CLPP – ATP-dependent Clp protease proteolytic subunit, Cavia porcellus [H0VPX7]

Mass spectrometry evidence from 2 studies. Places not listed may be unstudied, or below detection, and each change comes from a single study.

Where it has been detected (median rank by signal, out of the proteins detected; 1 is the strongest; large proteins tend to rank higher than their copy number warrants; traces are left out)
  retina [rank 3200 of 6600 (1 study)]
  choroid [rank 3500 of 6700 (1 study)]
  sclera [rank 4300 of 6100 (1 study)]

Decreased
  aortic constriction plus isoproterenol heart failure vs sham control, in left ventricle free wall of guinea pig hearts: 1.4× (n=4)